Plasmodium falciparum PF3D7_1031000, Ookinete surface protein P25

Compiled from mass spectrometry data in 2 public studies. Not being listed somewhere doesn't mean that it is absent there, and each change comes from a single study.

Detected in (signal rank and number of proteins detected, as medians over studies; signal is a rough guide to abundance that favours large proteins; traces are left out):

- gametocytes [no. 260 of 4300 (1 study)]
- cultured cells [no. 1900 of 4100 (1 study)]

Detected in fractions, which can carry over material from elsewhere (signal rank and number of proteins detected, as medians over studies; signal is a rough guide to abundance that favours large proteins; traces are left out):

- gametocytes, 25-35% sucrose fraction [no. 22 of 1600 (1 study)]
- gametocytes, 45-60% sucrose fraction [no. 28 of 1700 (1 study)]
- gametocytes, 35-45% sucrose fraction [no. 37 of 1700 (1 study)]

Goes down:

- Plasmodium falciparum parasites in cultured human red blood cells, whole cell lysate; GID1 knockout vs wild type: 2.2x (n=5)
- Plasmodium falciparum parasites in cultured human red blood cells, whole cell lysate; GID2 knockout vs wild type: 2.4x (n=5)
- Plasmodium falciparum gametocytes in cultured human red blood cells; GD1 knockout vs wild type, day 3: 1.5x (n=5)
- Plasmodium falciparum gametocytes in cultured human red blood cells; GD1 knockout vs wild type, day 5: 2.1x (n=5)